**Mus musculus Gstp3 Glutathione S-transferase**

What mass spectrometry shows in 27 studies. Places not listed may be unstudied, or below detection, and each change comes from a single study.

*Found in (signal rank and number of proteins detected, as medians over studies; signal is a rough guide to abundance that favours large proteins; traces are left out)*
* liver  no. 2900 of 5700 (23 studies, middle half 1800 to 3800)
* CD4+ T cells  no. 3600 of 6300 (2 studies, 2600 to 4600)
* Th2 cells  no. 4600 of 7100 (1 study)

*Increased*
* Lrrc58 siRNA A vs scramble siRNA, in primary hepatocytes isolated from mouse liver, cultured: 1.4× (n=5)
* Lrrc58 siRNA B vs scramble siRNA, in primary hepatocytes isolated from mouse liver, cultured: 1.4× (n=5)
* CDAHFD vs regular chow, in liver of mice: 1.6× (n=6)
* IMT vs vehicle, both on a chow diet, in liver tissue of adult male C57BL/6N mice on a chow diet: 2.5× (n=3)
* high-fat diet vs chow diet, both vehicle-treated, in liver tissue of adult male C57BL/6N mice on a high-fat diet vs liver tissue of adult male C57BL/6N mice on a chow diet: 3× (n=3)

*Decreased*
* CD3/CD28 activation for 48 h vs non-stimulated, empty vector, in primary CD4+ T cells from mice transduced with an empty vector: 1.7× (n=4)
* IMT vs vehicle, both on a high-fat diet, in liver tissue of adult male C57BL/6N mice on a high-fat diet: 2.2× (n=3)
* 4 weeks vs 1 week of age, in liver of C57BL/6J mice: 6.8× (n=10)
* hepatocyte Tsc1 knockout vs wild type, in livers of adult female mice after 24 h fasting: 1.5× (n=4)
* hepatocyte Tsc1 knockout with RagA GTP vs wild type, in livers of adult female mice after 24 h fasting: 1.6× (n=4)

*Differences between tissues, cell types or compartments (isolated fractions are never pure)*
* kidney vs liver, ZT4, in Mus musculus nuclear extract: quantified only in Liver ZT4 (n=3)
* kidney vs liver, ZT7, in Mus musculus nuclear extract: quantified only in Liver ZT7 (n=3)
* kidney vs liver, ZT10, in Mus musculus nuclear extract: quantified only in Liver ZT10 (n=3)
* lung vs liver, ZT10, in Mus musculus nuclear extract: quantified only in Liver ZT10 (n=3)